lec-10 – Galectin, Caenorhabditis elegans

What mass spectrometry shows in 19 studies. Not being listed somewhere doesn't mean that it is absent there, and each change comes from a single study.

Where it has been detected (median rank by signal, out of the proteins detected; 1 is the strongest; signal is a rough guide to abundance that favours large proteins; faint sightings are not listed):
- intestine	#320 of 2100 (1 study)
- larva	#740 of 3300 (1 study)
- gonad	#690 of 2500 (1 study)
- whole body	#1000 of 5100 (5 studies, 560 to 1100)
- young adult	#1200 of 5200 (2 studies, 350 to 2000)
- whole organism	#1300 of 4500 (5 studies, 910 to 1900)
- whole animal	#1400 of 5000 (3 studies, 1300 to 1900)
- adult worm	#1300 of 2100 (1 study)
- dauer larva	#1900 of 3100 (1 study)

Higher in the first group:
- L3 larvae (exiting dauer) vs dauer larvae, in whole daf-2(e1370) mutant Caenorhabditis elegans larvae: 16x (n=3)
- day 6 vs day 0, wild type, in insoluble protein aggregates from Caenorhabditis elegans: 1.7x (n=3)
- daf-2(e1370) vs wild type, both at day 15 of adulthood, in whole adult C. elegans worms: 4x (n=4)
- vhl-1(ok161) mutant vs wild type, in young adult Caenorhabditis elegans worms: 2.6x (n=3)

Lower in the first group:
- day 5 vs day 1 of adulthood, wild type, in whole adult C. elegans worms: 2.2x (n=4)
- day 15 vs day 1 of adulthood, wild type, in whole adult C. elegans worms: 6.1x (n=4)
- ncl-1 RNAi vs control RNAi at adult day 2, in whole adult Caenorhabditis elegans worms fed E. coli HT115: 1.5x (n=5)

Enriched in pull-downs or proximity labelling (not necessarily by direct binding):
- UV-crosslinked vs non-crosslinked oligo(dT) capture, wild type, in oligo(dT) pull-downs from young adult wild-type Caenorhabditis elegans worms: quantified only in WT crosslinked (n=2)

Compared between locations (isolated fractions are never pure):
- gonad vs intestine, single-worm tissue, in Caenorhabditis elegans: 3.5x lower (n=6)
- gonad vs intestine, tissue pooled from five worms, in Caenorhabditis elegans: 2.3x lower (n=4)